== CAP-Gly domain-containing linker protein 4 (Clip4), Mus musculus ==

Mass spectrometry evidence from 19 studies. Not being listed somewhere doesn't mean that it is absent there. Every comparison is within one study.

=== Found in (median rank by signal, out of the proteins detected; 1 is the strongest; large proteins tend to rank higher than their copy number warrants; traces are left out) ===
kidney tubules — #1700 of 5600 (1 study)
mini-oocytes — #3100 of 6000 (1 study)
dorsal root ganglion — #3900 of 8800 (2 studies, 3000 to 4800)
striatum — #4000 of 8800 (1 study)
heart — #3500 of 5900 (1 study)
soleus muscle — #3300 of 4800 (1 study)
cortical neurons — #4500 of 7700 (2 studies, 4300 to 4700)
paw skin — #4500 of 6900 (2 studies, 4000 to 5000)
kidney — #5600 of 11000 (1 study)
hippocampal neurons — #4800 of 7300 (2 studies, 4300 to 5200)
brain — #5800 of 9400 (3 studies, 3200 to 6600)
cerebral cortex — #5700 of 8600 (1 study)
primary neurons — #6400 of 9200 (1 study)
liver — #7300 of 11000 (1 study)

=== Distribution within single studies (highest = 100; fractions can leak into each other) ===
dorsal root ganglion 100, paw skin 53, dorsal spinal cord 16

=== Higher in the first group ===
4F mini-oocytes (day 21) vs in vivo fully grown oocytes — oocyte-like cells (mini-oocytes) induced in culture from mouse embryonic stem cells vs fully grown oocytes collected from ovaries of mice — 2.9× (n=3)
8F mini-oocytes (day 21) vs in vivo fully grown oocytes — oocyte-like cells (mini-oocytes) induced in culture from mouse embryonic stem cells vs fully grown oocytes collected from ovaries of mice — 2.4× (n=3)

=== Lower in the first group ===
4 weeks vs 1 week of age — brain of C57BL/6J mice — 1.6× (n=9)

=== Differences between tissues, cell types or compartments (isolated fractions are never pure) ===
dorsal spinal cord vs dorsal root ganglia — Mus musculus — 6.1× lower (n=6)

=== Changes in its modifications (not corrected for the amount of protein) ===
S609 phosphorylation (Q8CI96): pilocarpine-induced status epilepticus vs mock treatment, both 4 h after, diazepam given to both — hippocampus of adult male C57BL/6N mice — 1.4× lower (n=4)